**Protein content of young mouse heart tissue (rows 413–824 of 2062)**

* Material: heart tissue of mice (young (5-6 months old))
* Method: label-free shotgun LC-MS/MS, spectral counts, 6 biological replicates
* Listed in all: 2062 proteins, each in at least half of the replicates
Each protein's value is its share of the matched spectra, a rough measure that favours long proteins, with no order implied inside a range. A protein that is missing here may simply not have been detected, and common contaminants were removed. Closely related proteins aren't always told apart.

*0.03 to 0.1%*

| gene | protein |
| --- | --- |
| Abcb8 | Mitochondrial potassium channel ATP-binding subunit |
| Acad9 | Complex I assembly factor ACAD9, mitochondrial |
| Acox1 | Peroxisomal acyl-coenzyme A oxidase 1 |
| Acsf2 | Medium-chain acyl-CoA ligase ACSF2, mitochondrial |
| Actr1a | Alpha-centractin |
| Acyp2 | Acylphosphatase-2 |
| Adh5 | Alcohol dehydrogenase class-3 |
| Adhfe1 | Hydroxyacid-oxoacid transhydrogenase, mitochondrial |
| Adk | Adenosine kinase |
| Adsl | Adenylosuccinate lyase |
| Ahsg | Alpha-2-HS-glycoprotein |
| Akr7a2 | Aflatoxin B1 aldehyde reductase member 2 |
| Apobec2 | C->U-editing enzyme APOBEC-2 |
| Arf1 | ADP-ribosylation factor 1 |
| Arhgdia | Rho GDP-dissociation inhibitor 1 |
| Atad3a | ATPase family AAA domain-containing protein 3A |
| Atp5if1 | ATPase inhibitor, mitochondrial |
| Atp5mf | ATP synthase F(0) complex subunit f, mitochondrial |
| Atp5mg | ATP synthase F(0) complex subunit g, mitochondrial |
| Bckdhb | 2-oxoisovalerate dehydrogenase subunit beta, mitochondrial |
| Bgn | Biglycan |
| Bsg | Basigin |
| Canx | Calnexin |
| Capza2 | F-actin-capping protein subunit alpha-2 |
| Capzb | F-actin-capping protein subunit beta |
| Cavin2 | Caveolae-associated protein 2 |
| Cbr1 | Carbonyl reductase [NADPH] 1 |
| Cbr4 | 3-oxoacyl-[acyl-carrier-protein] reductase |
| Cct2 | T-complex protein 1 subunit beta |
| Cct6a | T-complex protein 1 subunit zeta |
| Cct7 | T-complex protein 1 subunit eta |
| Cfh | Complement factor H |
| Cfl2 | Cofilin-2 |
| Clic4 | Chloride intracellular channel protein 4 |
| Cluh | Clustered mitochondria protein homolog |
| Cmya5 | Cardiomyopathy-associated protein 5 |
| Cobll1 | Cordon-bleu protein-like 1 |
| Coq5 | 2-methoxy-6-polyprenyl-1,4-benzoquinol methylase, mitochondrial |
| Coq6 | Ubiquinone biosynthesis monooxygenase COQ6, mitochondrial |
| Coq7 | NADPH-dependent 3-demethoxyubiquinone 3-hydroxylase, mitochondrial |
| Cox6a1 | Cytochrome c oxidase subunit 6A1, mitochondrial |
| Cox6a2 | Cytochrome c oxidase subunit 6A2, mitochondrial |
| Cox7a1 | Cytochrome c oxidase subunit 7A1, mitochondrial |
| Csrp1 | Cysteine and glycine-rich protein 1 |
| Ctnna3 | Catenin alpha-3 |
| Dag1 | Dystroglycan 1 |
| Dbi | Acyl-CoA-binding protein |
| Dcn | Decorin |
| Dctn2 | Dynactin subunit 2 |
| Ddx3x | ATP-dependent RNA helicase DDX3X |
| Dnaja3 | DnaJ homolog subfamily A member 3, mitochondrial |
| Dstn | Destrin |
| Dysf | Dysferlin |
| Echdc3 | Enoyl-CoA hydratase domain-containing protein 3, mitochondrial |
| Eef1g | Elongation factor 1-gamma |
| Eif4a1 | Eukaryotic initiation factor 4A-I |
| Esd | S-formylglutathione hydrolase |
| Ethe1 | Persulfide dioxygenase ETHE1, mitochondrial |
| Fblim1 | Filamin-binding LIM protein 1 |
| Fech | Ferrochelatase, mitochondrial |
| Fga | Fibrinogen alpha chain |
| Fhl1 | Four and a half LIM domains protein 1 |
| Fkbp3 | Peptidyl-prolyl cis-trans isomerase FKBP3 |
| Fkbp4 | Peptidyl-prolyl cis-trans isomerase FKBP4 |
| Flnb | Filamin-B |
| Gart | Trifunctional purine biosynthetic protein adenosine-3 |
| Gfm1 | Elongation factor G, mitochondrial |
| Gja1 | Gap junction alpha-1 protein |
| Glod4 | Glyoxalase domain-containing protein 4 |
| Gnai2 | Guanine nucleotide-binding protein G(i) subunit alpha-2 |
| Gnb1 | Guanine nucleotide-binding protein G(I)/G(S)/G(T) subunit beta-1 |
| Gnb2 | Guanine nucleotide-binding protein G(I)/G(S)/G(T) subunit beta-2 |
| Gpd1 | Glycerol-3-phosphate dehydrogenase [NAD(+)], cytoplasmic |
| Grpel1 | GrpE protein homolog 1, mitochondrial |
| Gstk1 | Glutathione S-transferase kappa 1 |
| Gyg1 | Glycogenin-1 |
| H1-0 | Histone H1.0 |
| H2ac20/Hist2h2aa1 | Histone H2A type 2-C |
| Hdhd2 | Haloacid dehalogenase-like hydrolase domain-containing protein 2 |
| Hdlbp | Vigilin |
| Hint2 | Adenosine 5'-monophosphoramidase HINT2 |
| Hmgn2 | Non-histone chromosomal protein HMG-17 |
| Hnrnpa1 | Heterogeneous nuclear ribonucleoprotein A1 |
| Hnrnpm | Heterogeneous nuclear ribonucleoprotein M |
| Hsd17b8 | (3R)-3-hydroxyacyl-CoA dehydrogenase |
| Hsp90aa1 | Heat shock protein HSP 90-alpha |
| Hspb2 | Heat shock protein beta-2 |
| Hspb7 | Heat shock protein beta-7 |
| Hspb8 | Heat shock protein beta-8 |
| Hspe1 | 10 kDa heat shock protein, mitochondrial |
| Ighg1 | Ig gamma-1 chain C region secreted form |
| Ighg2b | Immunoglobulin heavy constant gamma 2B |
| Ighm | Immunoglobulin heavy constant mu |
| Igkc | Immunoglobulin kappa constant |
| Isoc2a | Isochorismatase domain-containing protein 2A |
| Kif5b | Kinesin-1 heavy chain |
| Kpnb1 | Importin subunit beta-1 |
| Ktn1 | Kinectin |
| Kyat3 | Kynurenine--oxoglutarate transaminase 3 |
| Lama5 | Laminin subunit alpha-5 |
| Lgals1 | Galectin-1 |
| Lum | Lumican |
| Lypla1 | Acyl-protein thioesterase 1 |
| Mapt | Microtubule-associated protein tau |
| Matr3 | Matrin-3 |
| Mavs | Mitochondrial antiviral-signaling protein |
| Me1 | NADP-dependent malic enzyme |
| Mecr | Enoyl-[acyl-carrier-protein] reductase, mitochondrial |
| Micos13 | MICOS complex subunit MIC13 |
| Mpc1 | Mitochondrial pyruvate carrier 1 |
| Mpc2 | Mitochondrial pyruvate carrier 2 |
| Mrpl12 | Large ribosomal subunit protein bL12m |
| Msrb2 | Methionine-R-sulfoxide reductase B2, mitochondrial |
| Mtnd4 | NADH-ubiquinone oxidoreductase chain 4 |
| Mtx2 | Metaxin-2 |
| Myh4 | Myosin-4 |
| Myh7 | Myosin-7 |
| Myl4 | Myosin light chain 4 |
| Nap1l4 | Nucleosome assembly protein 1-like 4 |
| Naxd | ATP-dependent (S)-NAD(P)H-hydrate dehydratase |
| Nceh1 | Neutral cholesterol ester hydrolase 1 |
| Ncl | Nucleolin |
| Ndufa6 | NADH dehydrogenase [ubiquinone] 1 alpha subcomplex subunit 6 |
| Ndufb4 | NADH dehydrogenase [ubiquinone] 1 beta subcomplex subunit 4 |
| Ndufb6 | NADH dehydrogenase [ubiquinone] 1 beta subcomplex subunit 6 |
| Nexn | Nexilin |
| Nfs1 | Cysteine desulfurase |
| Nit2 | Omega-amidase NIT2 |
| Npm1 | Nucleophosmin |
| Nrap | Nebulin-related-anchoring protein |
| Nsfl1c | NSFL1 cofactor p47 |
| Nt5c3a | Cytosolic 5'-nucleotidase 3A |
| Palld | Palladin |
| Palmd | Palmdelphin |
| Pdk2 | [Pyruvate dehydrogenase (acetyl-transferring)] kinase isozyme 2, mitochondrial |
| Pgm5 | Phosphoglucomutase-like protein 5 |
| Pgp | Glycerol-3-phosphate phosphatase |
| Phpt1 | 14 kDa phosphohistidine phosphatase |
| Pitrm1 | Presequence protease, mitochondrial |
| Ppp1cb | Serine/threonine-protein phosphatase PP1-beta catalytic subunit |
| Prkar1a | cAMP-dependent protein kinase type I-alpha regulatory subunit |
| Psma1 | Proteasome subunit alpha type-1 |
| Psma6 | Proteasome subunit alpha type-6 |
| Psma7 | Proteasome subunit alpha type-7 |
| Psmc2 | 26S proteasome regulatory subunit 7 |
| Psmc3 | 26S proteasome regulatory subunit 6A |
| Psmc4 | 26S proteasome regulatory subunit 6B |
| Psmc5 | 26S proteasome regulatory subunit 8 |
| Ptges2 | Prostaglandin E synthase 2 |
| Ptgr2 | Prostaglandin reductase 2 |
| Ptma | Prothymosin alpha |
| Qdpr | Dihydropteridine reductase |
| Rcsd1 | CapZ-interacting protein |
| Rdx | Radixin |
| Rhoa | Transforming protein RhoA |
| Rplp0 | Large ribosomal subunit protein uL10 |
| Rplp2 | Large ribosomal subunit protein P2 |
| Rps14 | Small ribosomal subunit protein uS11 |
| Rps3a | Small ribosomal subunit protein eS1 |
| Rps4x | Small ribosomal subunit protein eS4 |
| Rps7 | Small ribosomal subunit protein eS7 |
| Rpsa | Small ribosomal subunit protein uS2 |
| Samm50 | Sorting and assembly machinery component 50 homolog |
| Sccpdh | Saccharopine dehydrogenase-like oxidoreductase |
| Scp2 | Sterol carrier protein 2 |
| Serbp1 | SERPINE1 mRNA-binding protein 1 |
| Serpina1d | Alpha-1-antitrypsin 1-4 |
| Sfpq | Splicing factor, proline- and glutamine-rich |
| Sgca | Alpha-sarcoglycan |
| Sgcb | Beta-sarcoglycan |
| Sirt5 | NAD-dependent protein deacylase sirtuin-5, mitochondrial |
| Slc4a1 | Band 3 anion transport protein |
| Snta1 | Alpha-1-syntrophin |
| Spr | Sepiapterin reductase |
| Sptb | Spectrin beta chain, erythrocytic |
| Sqor | Sulfide:quinone oxidoreductase, mitochondrial |
| Suox | Sulfite oxidase, mitochondrial |
| Synpo | Synaptopodin |
| Tagln | Transgelin |
| Tagln2 | Transgelin-2 |
| Taldo1 | Transaldolase |
| Tcap | Telethonin |
| Tmsb4x | Thymosin beta-4 |
| Tomm22 | Mitochondrial import receptor subunit TOM22 homolog |
| Tpm2 | Tropomyosin beta chain |
| Tpm4 | Tropomyosin alpha-4 chain |
| Tsfm | Elongation factor Ts, mitochondrial |
| Tubb4b | Tubulin beta-4B chain |
| Ube2l3 | Ubiquitin-conjugating enzyme E2 L3 |
| Unc45b | Protein unc-45 homolog B |
| Uqcrh | Cytochrome b-c1 complex subunit 6, mitochondrial |
| Vapa | Vesicle-associated membrane protein-associated protein A |
| Vapb | Vesicle-associated membrane protein-associated protein B |
| Vps35 | Vacuolar protein sorting-associated protein 35 |
| Xdh | Xanthine dehydrogenase/oxidase |
| Ywhaz | 14-3-3 protein zeta/delta |

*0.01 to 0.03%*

| symbol | description |
| --- | --- |
| Abcb10 | ATP-binding cassette sub-family B member 10, mitochondrial |
| Abhd11 | sn-1-specific diacylglycerol lipase ABHD11 |
| Acacb | Acetyl-CoA carboxylase 2 |
| Acad11 | Acyl-CoA dehydrogenase family member 11 |
| Aco1 | Cytoplasmic aconitate hydratase |
| Actr3 | Actin-related protein 3 |
| Afg1l | AFG1-like ATPase |
| Aimp1 | Aminoacyl tRNA synthase complex-interacting multifunctional protein 1 |
| Ak4 | Adenylate kinase 4, mitochondrial |
| Akap1 | A-kinase anchor protein 1, mitochondrial |
| Akap12 | A-kinase anchor protein 12 |
| Alad | Delta-aminolevulinic acid dehydratase |
| Aldh7a1 | Alpha-aminoadipic semialdehyde dehydrogenase |
| Anp32a | Acidic leucine-rich nuclear phosphoprotein 32 family member A |
| Anxa11 | Annexin A11 |
| Ap2a2 | AP-2 complex subunit alpha-2 |
| Apeh | Acylamino-acid-releasing enzyme |
| Apip | Methylthioribulose-1-phosphate dehydratase |
| Apoh | Beta-2-glycoprotein 1 |
| Apoo | MICOS complex subunit Mic26 |
| Art3 | Ecto-ADP-ribosyltransferase 3 |
| Atad1 | Outer mitochondrial transmembrane helix translocase |
| Atp1a2 | Sodium/potassium-transporting ATPase subunit alpha-2 |
| Atp5mk | ATP synthase F(0) complex subunit k, mitochondrial |
| Auh | Methylglutaconyl-CoA hydratase, mitochondrial |
| Bcam | Basal cell adhesion molecule |
| Bphl | Serine hydrolase BPHL |
| Ca1 | Carbonic anhydrase 1 |
| Cacna2d1 | Voltage-dependent calcium channel subunit alpha-2/delta-1 |
| Calu | Calumenin |
| Camk2d | Calcium/calmodulin-dependent protein kinase type II subunit delta |
| Cap1 | Adenylyl cyclase-associated protein 1 |
| Cav1 | Caveolin-1 |
| Cct3 | T-complex protein 1 subunit gamma |
| Cct8 | T-complex protein 1 subunit theta |
| Cdc42 | Cell division control protein 42 homolog |
| Cisd3 | CDGSH iron-sulfur domain-containing protein 3, mitochondrial |
| Clip1 | CAP-Gly domain-containing linker protein 1 |
| Clu | Clusterin |
| Cmpk1 | UMP-CMP kinase |
| Cnbp | CCHC-type zinc finger nucleic acid binding protein |
| Cndp2 | Cytosolic non-specific dipeptidase |
| Col6a6 | Collagen alpha-6(VI) chain |
| Coq3 | Ubiquinone biosynthesis O-methyltransferase, mitochondrial |
| Cox17 | Cytochrome c oxidase copper chaperone |
| Cpox | Oxygen-dependent coproporphyrinogen-III oxidase, mitochondrial |
| Crip1 | Cysteine-rich protein 1 |
| Dars1 | Aspartate--tRNA ligase, cytoplasmic |
| Ddx1 | ATP-dependent RNA helicase DDX1 |
| Ddx39b | Spliceosome RNA helicase Ddx39b |
| Ddx5 | Probable ATP-dependent RNA helicase DDX5 |
| Dhrs11 | Dehydrogenase/reductase SDR family member 11 |
| Dnajc11 | DnaJ homolog subfamily C member 11 |
| Dnpep | Aspartyl aminopeptidase |
| Dync1i2 | Cytoplasmic dynein 1 intermediate chain 2 |
| Eef1d | Elongation factor 1-delta |
| Eif1 | Eukaryotic translation initiation factor 1 |
| Eif4b | Eukaryotic translation initiation factor 4B |
| Elob | Elongin-B |
| Endog | Endonuclease G, mitochondrial |
| Ezr | Ezrin |
| Fahd2a | Oxaloacetate tautomerase Fahd2a, mitochondrial |
| Fam162a | Protein FAM162A |
| Fbp2 | Fructose-1,6-bisphosphatase isozyme 2 |
| Fermt2 | Fermitin family homolog 2 |
| Fis1 | Mitochondrial fission 1 protein |
| Fkbp1a | Peptidyl-prolyl cis-trans isomerase FKBP1A |
| Fth1 | Ferritin heavy chain |
| G3bp1 | Ras GTPase-activating protein-binding protein 1 |
| Gbe1 | 1,4-alpha-glucan-branching enzyme |
| Gdi1 | Rab GDP dissociation inhibitor alpha |
| Glrx | Glutaredoxin-1 |
| Glrx3 | Glutaredoxin-3 |
| Gpt | Alanine aminotransferase 1 |
| Gpx1 | Glutathione peroxidase 1 |
| Gsta4 | Glutathione S-transferase A4 |
| Gstz1 | Maleylacetoacetate isomerase |
| Gys1 | Glycogen [starch] synthase, muscle |
| H1-4 | Histone H1.4 |
| Hagh | Hydroxyacylglutathione hydrolase, mitochondrial |
| Hdgf | Hepatoma-derived growth factor |
| Hnrnpab | Heterogeneous nuclear ribonucleoprotein A/B |
| Hnrnpd | Heterogeneous nuclear ribonucleoprotein D0 |
| Hnrnpf | Heterogeneous nuclear ribonucleoprotein F |
| Hnrnph1 | Heterogeneous nuclear ribonucleoprotein H |
| Hopx | Homeodomain-only protein |
| Hp1bp3 | Heterochromatin protein 1-binding protein 3 |
| Hsd17b4 | Peroxisomal multifunctional enzyme type 2 |
| Htra2 | Serine protease HTRA2, mitochondrial |
| Iba57 | Iron-sulfur cluster assembly factor IBA57, mitochondrial |
| Ilk | Scaffold protein ILK |
| Itga7 | Integrin alpha-7 |
| Itih2 | Inter-alpha-trypsin inhibitor heavy chain H2 |
| Itpa | Inosine triphosphate pyrophosphatase |
| L2hgdh | L-2-hydroxyglutarate dehydrogenase, mitochondrial |
| Limch1 | LIM and calponin homology domains-containing protein 1 |
| Lims1 | LIM and senescent cell antigen-like-containing domain protein 1 |
| Lmnb2 | Lamin-B2 |
| Lpl | Lipoprotein lipase |
| Lpp | Lipoma-preferred partner homolog |
| Lta4h | Leukotriene A-4 hydrolase |
| Macroh2a1 | Core histone macro-H2A.1 |
| Mcee | Methylmalonyl-CoA epimerase, mitochondrial |
| Mecp2 | Methyl-CpG-binding protein 2 |
| Mff | Mitochondrial fission factor |
| Mgst3 | Glutathione S-transferase 3, mitochondrial |
| Mlycd | Malonyl-CoA decarboxylase, mitochondrial |
| Mrrf | Ribosome-recycling factor, mitochondrial |
| Msra | Mitochondrial peptide methionine sulfoxide reductase |
| Mtfp1 | Mitochondrial fission process protein 1 |
| Mthfd1 | C-1-tetrahydrofolate synthase, cytoplasmic |
| Mtnd5 | NADH-ubiquinone oxidoreductase chain 5 |
| Myh14 | Myosin-14 |
| Myl12b | Myosin regulatory light chain 12B |
| Myo1c | Unconventional myosin-Ic |
| Myzap | Myocardial zonula adherens protein |
| Naxe | NAD(P)H-hydrate epimerase |
| Ndufa11 | NADH dehydrogenase [ubiquinone] 1 alpha subcomplex subunit 11 |
| Ndufa2 | NADH dehydrogenase [ubiquinone] 1 alpha subcomplex subunit 2 |
| Ndufa3 | NADH dehydrogenase [ubiquinone] 1 alpha subcomplex subunit 3 |
| Ndufa4 | Cytochrome c oxidase subunit NDUFA4 |
| Ndufb3 | NADH dehydrogenase [ubiquinone] 1 beta subcomplex subunit 3 |
| Ndufv3 | NADH dehydrogenase [ubiquinone] flavoprotein 3, mitochondrial |
| Nono | Non-POU domain-containing octamer-binding protein |
| Nqo2 | Ribosyldihydronicotinamide dehydrogenase [quinone] |
| Ociad1 | OCIA domain-containing protein 1 |
| Ogn | Mimecan |
| Ola1 | Obg-like ATPase 1 |
| Oxsm | 3-oxoacyl-[acyl-carrier-protein] synthase, mitochondrial |
| P03987 | Ig gamma-3 chain C region |
| Pabpc1 | Polyadenylate-binding protein 1 |
| Pacsin2 | Protein kinase C and casein kinase substrate in neurons protein 2 |
| Pacsin3 | Protein kinase C and casein kinase II substrate protein 3 |
| Paics | Bifunctional phosphoribosylaminoimidazole carboxylase/phosphoribosylaminoimidazole succinocarboxamide synthetase |
| Pcbp2 | Poly(rC)-binding protein 2 |
| Pdcd6ip | Programmed cell death 6-interacting protein |
| Pdia6 | Protein disulfide-isomerase A6 |
| Pdk1 | [Pyruvate dehydrogenase (acetyl-transferring)] kinase isozyme 1, mitochondrial |
| Pdxk | Pyridoxal kinase |
| Pfkl | ATP-dependent 6-phosphofructokinase, liver type |
| Plin5 | Perilipin-5 |
| Plpbp | Pyridoxal phosphate homeostasis protein |
| Pmpca | Mitochondrial-processing peptidase subunit alpha |
| Pmpcb | Mitochondrial-processing peptidase subunit beta |
| Postn | Periostin |
| Ppp1r3a | Protein phosphatase 1 regulatory subunit 3A |
| Ppp2cb/Ppp2ca | Serine/threonine-protein phosphatase 2A catalytic subunit beta isoform |
| Prkaca | cAMP-dependent protein kinase catalytic subunit alpha |
| Prkar2a | cAMP-dependent protein kinase type II-alpha regulatory subunit |
| Prpf19 | Pre-mRNA-processing factor 19 |
| Psap | Prosaposin |
| Psma5 | Proteasome subunit alpha type-5 |
| Psmc1 | 26S proteasome regulatory subunit 4 |
| Psmc6 | 26S proteasome regulatory subunit 10B |
| Psmd1 | 26S proteasome non-ATPase regulatory subunit 1 |
| Ptgr3 | Prostaglandin reductase-3 |
| Pura | Transcriptional activator protein Pur-alpha |
| Pyurf | Protein preY, mitochondrial |
| Q8VE95 | UPF0598 protein C8orf82 homolog |
| Rab1a | Ras-related protein Rab-1A |
| Rack1 | Small ribosomal subunit protein RACK1 |
| Rad23a | UV excision repair protein RAD23 homolog A |
| Ran | GTP-binding nuclear protein Ran |
| Rap1a | Ras-related protein Rap-1A |
| Rpl10 | Large ribosomal subunit protein uL16 |
| Rpl12 | Large ribosomal subunit protein uL11 |
| Rpl17 | Large ribosomal subunit protein uL22 |
| Rpl5 | Large ribosomal subunit protein uL18 |
| Rpl6 | Large ribosomal subunit protein eL6 |
| Rpl7 | Large ribosomal subunit protein uL30 |
| Rpl7a | Large ribosomal subunit protein eL8 |
| Rpl8 | Large ribosomal subunit protein uL2 |
| Rplp1 | Large ribosomal subunit protein P1 |
| Rps12 | Small ribosomal subunit protein eS12 |
| Rps17 | Small ribosomal subunit protein eS17 |
| Rps19 | Small ribosomal subunit protein eS19 |
| Rps2 | Small ribosomal subunit protein uS5 |
| Rps3 | Small ribosomal subunit protein uS3 |
| Rps8 | Small ribosomal subunit protein eS8 |
| Rrbp1 | Ribosome-binding protein 1 |
| Rtcb | RNA-splicing ligase RtcB homolog |
| Rtn4ip1 | NAD(P)H oxidoreductase RTN4IP1, mitochondrial |
| Sar1b | Small COPII coat GTPase SAR1B |
| Sdhc | Succinate dehydrogenase cytochrome b560 subunit, mitochondrial |
| Sdr39u1 | Epimerase family protein SDR39U1 |
| Sgcd | Delta-sarcoglycan |
| Sh3bgr | SH3 domain-binding glutamic acid-rich protein |
| Slc16a1 | Monocarboxylate transporter 1 |
| Slc8a1 | Sodium/calcium exchanger 1 |
| Slirp | SRA stem-loop-interacting RNA-binding protein, mitochondrial |
| Slmap | Sarcolemmal membrane-associated protein |
| Smpx | Small muscular protein |
| Snd1 | Staphylococcal nuclease domain-containing protein 1 |
| Sord | Sorbitol dehydrogenase |
| St13 | Hsc70-interacting protein |
| Stom | Stomatin |
| Syncrip | Heterogeneous nuclear ribonucleoprotein Q |
| Taco1 | Translational activator of cytochrome c oxidase 1 |
| Tango2 | Transport and Golgi organization 2 homolog |
| Tardbp | TAR DNA-binding protein 43 |
| Tcp1 | T-complex protein 1 subunit alpha |
| Timm13 | Mitochondrial import inner membrane translocase subunit Tim13 |
| Timm44 | Mitochondrial import inner membrane translocase subunit TIM44 |
| Tmem143 | Transmembrane protein 143 |
| Tmpo | Lamina-associated polypeptide 2, isoforms alpha/zeta |
| Tom1 | Target of Myb1 membrane trafficking protein |
| Tom1l2 | TOM1-like protein 2 |
| Tomm70 | Mitochondrial import receptor subunit TOM70 |
| Trim54 | Tripartite motif-containing protein 54 |
| Tuba1b | Tubulin alpha-1B chain |
| Txn | Thioredoxin |
| Txn2 | Thioredoxin, mitochondrial |
| Txnl1 | Thioredoxin-like protein 1 |
| Ubap2l | Ubiquitin-associated protein 2-like |
| Vwa5a | von Willebrand factor A domain-containing protein 5A |
| Ywhab | 14-3-3 protein beta/alpha |